**Sus scrofa NP_001231575.1 (NADH dehydrogenase)**

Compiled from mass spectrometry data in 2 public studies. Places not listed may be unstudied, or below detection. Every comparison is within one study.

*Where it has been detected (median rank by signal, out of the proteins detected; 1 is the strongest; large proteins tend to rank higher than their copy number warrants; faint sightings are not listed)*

* heart: no. 260 of 1300 (2 studies, 230 to 300)
* skeletal muscle (thigh): no. 640 of 1700 (1 study)
* skeletal muscle: no. 740 of 1800 (2 studies, 450 to 1000)
* biceps femoris muscle: no. 600 of 910 (1 study)
* skeletal muscle (upper arm): no. 810 of 1600 (1 study)
* triceps brachii muscle: no. 650 of 950 (1 study)

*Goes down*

* DMD exon 52 deletion vs wild type, younger than 1 week [skeletal muscle of domestic pigs]: 2.2× (n=4)